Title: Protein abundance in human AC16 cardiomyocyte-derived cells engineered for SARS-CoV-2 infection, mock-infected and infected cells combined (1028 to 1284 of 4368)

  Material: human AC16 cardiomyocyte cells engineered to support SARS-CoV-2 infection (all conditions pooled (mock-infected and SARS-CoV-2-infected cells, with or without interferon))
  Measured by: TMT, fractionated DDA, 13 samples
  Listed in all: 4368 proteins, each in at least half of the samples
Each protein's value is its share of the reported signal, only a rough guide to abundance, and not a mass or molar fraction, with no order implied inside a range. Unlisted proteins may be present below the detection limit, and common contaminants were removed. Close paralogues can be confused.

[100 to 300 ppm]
gene	protein_name
AAMP	Angio-associated migratory cell protein
ACBD3	Golgi resident protein GCP60
ACP1	Low molecular weight phosphotyrosine protein phosphatase
ACTL6A	Actin-like protein 6A
ACTR1A	Alpha-centractin
ADD1	Alpha-adducin
ADK	Adenosine kinase
AFAP1	Actin filament-associated protein 1
AIMP2	Aminoacyl tRNA synthase complex-interacting multifunctional protein 2
AK3	GTP:AMP phosphotransferase AK3, mitochondrial
AK4	Adenylate kinase 4, mitochondrial
ALDH9A1	4-trimethylaminobutyraldehyde dehydrogenase
ANPEP	Aminopeptidase N
AP1M1	AP-1 complex subunit mu-1
AP2M1	AP-2 complex subunit mu
ARFGAP1	ADP-ribosylation factor GTPase-activating protein 1
ARHGAP17	Rho GTPase-activating protein 17
ARHGEF1	Rho guanine nucleotide exchange factor 1
ARHGEF2	Rho guanine nucleotide exchange factor 2
ARPC3	Actin-related protein 2/3 complex subunit 3
ARPC5	Actin-related protein 2/3 complex subunit 5
ATOX1	Copper transport protein ATOX1
ATXN2	Ataxin-2
BIN1	Myc box-dependent-interacting protein 1
BLVRB	Flavin reductase (NADPH)
BOP1	Ribosome biogenesis protein BOP1
BRIX1	Ribosome biogenesis protein BRX1 homolog
C11orf98	Uncharacterized protein C11orf98
C1QBP	Complement component 1 Q subcomponent-binding protein, mitochondrial
CAPNS1	Calpain small subunit 1
CAV1	Caveolin-1
CBX1	Chromobox protein homolog 1
CCDC47	PAT complex subunit CCDC47
CCDC86	Coiled-coil domain-containing protein 86
CDC73	Parafibromin
CDKN2A/CDKN2B	Cyclin-dependent kinase inhibitor 2A
CELF1	CUGBP Elav-like family member 1
CFL2	Cofilin-2
CLINT1	Clathrin interactor 1
CLTA	Clathrin light chain A
COL6A1	Collagen alpha-1(VI) chain
COPE	Coatomer subunit epsilon
CORO1B	Coronin-1B
COX4I1	Cytochrome c oxidase subunit 4 isoform 1, mitochondrial
COX5A	Cytochrome c oxidase subunit 5A, mitochondrial
COX6B1	Cytochrome c oxidase subunit 6B1
CPNE3	Copine-3
CPSF6	Cleavage and polyadenylation specificity factor subunit 6
CPSF7	Cleavage and polyadenylation specificity factor subunit 7
CRKL	Crk-like protein
CSTF2	Cleavage stimulation factor subunit 2
CTBP1	C-terminal-binding protein 1
CUTA	Protein CutA
CZIB	CXXC motif containing zinc binding protein
DAPK3	Death-associated protein kinase 3
DBI	Acyl-CoA-binding protein
DIS3	Exosome complex exonuclease RRP44
DKC1	H/ACA ribonucleoprotein complex subunit DKC1
DNAJA2	DnaJ homolog subfamily A member 2
DPP3	Dipeptidyl peptidase 3
DST	Dystonin
EDC4	Enhancer of mRNA-decapping protein 4
EDF1	Endothelial differentiation-related factor 1
EHD1	EH domain-containing protein 1
EHD2	EH domain-containing protein 2
EIF2A	Eukaryotic translation initiation factor 2A
EIF3K	Eukaryotic translation initiation factor 3 subunit K
EML4	Echinoderm microtubule-associated protein-like 4
ENSA	Alpha-endosulfine
ERP44	Endoplasmic reticulum resident protein 44
ETF1	Eukaryotic peptide chain release factor subunit 1
ETFA	Electron transfer flavoprotein subunit alpha, mitochondrial
F3	Tissue factor
FAU	Ubiquitin-like FUBI-ribosomal protein eS30 fusion protein
FGF2	Fibroblast growth factor 2
FSTL1	Follistatin-related protein 1
FTO	Alpha-ketoglutarate-dependent dioxygenase FTO
FXR2	RNA-binding protein FXR2
GALK1	Galactokinase
GBE1	1,4-alpha-glucan-branching enzyme
GBP1	Guanylate-binding protein 1
GFPT2	Glutamine--fructose-6-phosphate aminotransferase [isomerizing] 2
GGCT	Gamma-glutamylcyclotransferase
GLS	Glutaminase kidney isoform, mitochondrial
GNB1	Guanine nucleotide-binding protein G(I)/G(S)/G(T) subunit beta-1
GNG12	Guanine nucleotide-binding protein G(I)/G(S)/G(O) subunit gamma-12
GNL1	Guanine nucleotide-binding protein-like 1
GNL3	Guanine nucleotide-binding protein-like 3
GOLGA2	Golgin subfamily A member 2
GOLIM4	Golgi integral membrane protein 4
GOPC	Golgi-associated PDZ and coiled-coil motif-containing protein
GOT1	Aspartate aminotransferase, cytoplasmic
GPS1	COP9 signalosome complex subunit 1
GRHPR	Glyoxylate reductase/hydroxypyruvate reductase
GRWD1	Glutamate-rich WD repeat-containing protein 1
GTF2F1	General transcription factor IIF subunit 1
H1-0	Histone H1.0
HADH	Hydroxyacyl-coenzyme A dehydrogenase, mitochondrial
HDGFL2	Hepatoma-derived growth factor-related protein 2
HEBP1	Heme-binding protein 1
HEXB	Beta-hexosaminidase subunit beta
HEXIM1	Protein HEXIM1
HNRNPH2	Heterogeneous nuclear ribonucleoprotein H2
HOOK3	Protein Hook homolog 3
HSDL2	Hydroxysteroid dehydrogenase-like protein 2
HSPA14	Heat shock 70 kDa protein 14
IARS2	Isoleucine--tRNA ligase, mitochondrial
IK	Protein Red
ITGA5	Integrin alpha-5
ITPA	Inosine triphosphate pyrophosphatase
JPT2	Jupiter microtubule associated homolog 2
KANK2	KN motif and ankyrin repeat domain-containing protein 2
KPNA4	Importin subunit alpha-3
KRT18	Keratin, type I cytoskeletal 18
KRT8	Keratin, type II cytoskeletal 8
LAMC1	Laminin subunit gamma-1
LLPH	Protein LLP homolog
LSG1	Large subunit GTPase 1 homolog
LYAR	Cell growth-regulating nucleolar protein
MAP2K1	Dual specificity mitogen-activated protein kinase kinase 1
MAP7D1	MAP7 domain-containing protein 1
MAP7D3	MAP7 domain-containing protein 3
MAT2B	Methionine adenosyltransferase 2 subunit beta
MBNL1	Muscleblind-like protein 1
METAP1	Methionine aminopeptidase 1
METAP2	Methionine aminopeptidase 2
MIA3	Transport and Golgi organization protein 1 homolog
MOB1B/MOB1A	MOB kinase activator 1B
MPHOSPH10	U3 small nucleolar ribonucleoprotein protein MPP10
MRPL12	Large ribosomal subunit protein bL12m
MRPS5	Small ribosomal subunit protein uS5m
MSH6	DNA mismatch repair protein Msh6
MYCBP	c-Myc-binding protein
MYG1	MYG1 exonuclease
MYL1/MYL3	Myosin light chain 1/3, skeletal muscle isoform
MYO6	Unconventional myosin-VI
NAMPT	Nicotinamide phosphoribosyltransferase
NAPG	Gamma-soluble NSF attachment protein
NDUFA4	Cytochrome c oxidase subunit NDUFA4
NELFE	Negative elongation factor E
NENF	Neudesin
NIFK	MKI67 FHA domain-interacting nucleolar phosphoprotein
NIT2	Omega-amidase NIT2
NOMO1/NOMO3/NOMO2	BOS complex subunit NOMO1
NPLOC4	Nuclear protein localization protein 4 homolog
NUCB2	Nucleobindin-2
NUP50	Nuclear pore complex protein Nup50
NUP88	Nuclear pore complex protein Nup88
NUP98	Nuclear pore complex protein Nup98-Nup96
OCIAD1	OCIA domain-containing protein 1
OGDH	2-oxoglutarate dehydrogenase complex component E1
OPA1	Dynamin-like GTPase OPA1, mitochondrial
OSBP	Oxysterol-binding protein 1
PCYT1A/PCYT1B	Choline-phosphate cytidylyltransferase A
PDCD11	Protein RRP5 homolog
PDS5A	Sister chromatid cohesion protein PDS5 homolog A
PDS5B	Sister chromatid cohesion protein PDS5 homolog B
PHF5A	PHD finger-like domain-containing protein 5A
PHF6	PHD finger protein 6
PHPT1	14 kDa phosphohistidine phosphatase
PLOD1	Procollagen-lysine,2-oxoglutarate 5-dioxygenase 1
PLOD3	Multifunctional procollagen lysine hydroxylase and glycosyltransferase LH3
PLRG1	Pleiotropic regulator 1
PML	Protein PML
PMM2	Phosphomannomutase 2
PMPCA	Mitochondrial-processing peptidase subunit alpha
PNP	Purine nucleoside phosphorylase
POLR2A	DNA-directed RNA polymerase II subunit RPB1
PPFIBP1	Liprin-beta-1
PPID	Peptidyl-prolyl cis-trans isomerase D
PPIH	Peptidyl-prolyl cis-trans isomerase H
PPP1R7	Protein phosphatase 1 regulatory subunit 7
PPP5C	Serine/threonine-protein phosphatase 5
PRC1	Protein regulator of cytokinesis 1
PRRC1	Protein PRRC1
PSMA2	Proteasome subunit alpha type-2
PSMB4	Proteasome subunit beta type-4
PSMB5	Proteasome subunit beta type-5
PSMD6	26S proteasome non-ATPase regulatory subunit 6
PSMD7	26S proteasome non-ATPase regulatory subunit 7
PYCR2	Pyrroline-5-carboxylate reductase 2
PYGB	Glycogen phosphorylase, brain form
RAB14	Ras-related protein Rab-14
RAB18	Ras-related protein Rab-18
RAB5C	Ras-related protein Rab-5C
RAE1	mRNA export factor RAE1
RALA	Ras-related protein Ral-A
RALB	Ras-related protein Ral-B
RANBP3	Ran-binding protein 3
RAVER1	Ribonucleoprotein PTB-binding 1
RBBP4	Histone-binding protein RBBP4
RBM39	RNA-binding protein 39
RBM4/RBM4B	RNA-binding protein 4
RBM8A	RNA-binding protein 8A
RHOA	Transforming protein RhoA
RND3	Rho-related GTP-binding protein RhoE
RNMT	mRNA cap guanine-N(7) methyltransferase
RPF2	Ribosome production factor 2 homolog
RPL29	Large ribosomal subunit protein eL29
RPL31	Large ribosomal subunit protein eL31
RPL36	Large ribosomal subunit protein eL36
RPLP1	Large ribosomal subunit protein P1
RPS23	Small ribosomal subunit protein uS12
RPS26/RPS26P11	Small ribosomal subunit protein eS26
RPS6KA1	Ribosomal protein S6 kinase alpha-1
S100A13	Protein S100-A13
SDHA	Succinate dehydrogenase [ubiquinone] flavoprotein subunit, mitochondrial
SDHB	Succinate dehydrogenase [ubiquinone] iron-sulfur subunit, mitochondrial
SH3GLB1	Endophilin-B1
SIN3A	Paired amphipathic helix protein Sin3a
SLC4A1AP	Kanadaptin
SLK	STE20-like serine/threonine-protein kinase
SMCHD1	Structural maintenance of chromosomes flexible hinge domain-containing protein 1
SNAP29	Synaptosomal-associated protein 29
SNRPB/SNRPN	Small nuclear ribonucleoprotein-associated proteins B and B'
SNRPB2	U2 small nuclear ribonucleoprotein B''
SNRPC	U1 small nuclear ribonucleoprotein C
SNRPD3	Small nuclear ribonucleoprotein Sm D3
SNX1	Sorting nexin-1
SNX3	Sorting nexin-3
SNX6	Sorting nexin-6
SPAG9	C-Jun-amino-terminal kinase-interacting protein 4
SPARC	SPARC
SRP54	Signal recognition particle subunit SRP54
SRSF7	Serine/arginine-rich splicing factor 7
SSBP1	Single-stranded DNA-binding protein, mitochondrial
STK24	Serine/threonine-protein kinase 24
SWAP70	Switch-associated protein 70
SYAP1	Synapse-associated protein 1
TACC3	Transforming acidic coiled-coil-containing protein 3
TBCE	Tubulin-specific chaperone E
TIAL1	Nucleolysin TIAR
TNPO1	Transportin-1
TP53BP1	TP53-binding protein 1
TRIP6	Thyroid receptor-interacting protein 6
TRIR	Telomerase RNA component interacting RNase
TSG101	Tumor susceptibility gene 101 protein
TSR1	Pre-rRNA-processing protein TSR1 homolog
TUBA1C	Tubulin alpha-1C chain
TWF2	Twinfilin-2
TXNL1	Thioredoxin-like protein 1
UBA6	Ubiquitin-like modifier-activating enzyme 6
UBE2C	Ubiquitin-conjugating enzyme E2 C
UBE2K	Ubiquitin-conjugating enzyme E2 K
UBE2N/UBE2NL	Ubiquitin-conjugating enzyme E2 N
UFD1	Ubiquitin recognition factor in ER-associated degradation protein 1
UQCRFS1/UQCRFS1P1	Cytochrome b-c1 complex subunit Rieske, mitochondrial
USP7	Ubiquitin carboxyl-terminal hydrolase 7
VASP	Vasodilator-stimulated phosphoprotein
VPS35	Vacuolar protein sorting-associated protein 35
VPS4A	Vacuolar protein sorting-associated protein 4A
VRK1	Serine/threonine-protein kinase VRK1
VTA1	Vacuolar protein sorting-associated protein VTA1 homolog
WBP11	WW domain-binding protein 11
XPNPEP1	Xaa-Pro aminopeptidase 1
XPO1	Exportin-1
YKT6	Synaptobrevin homolog YKT6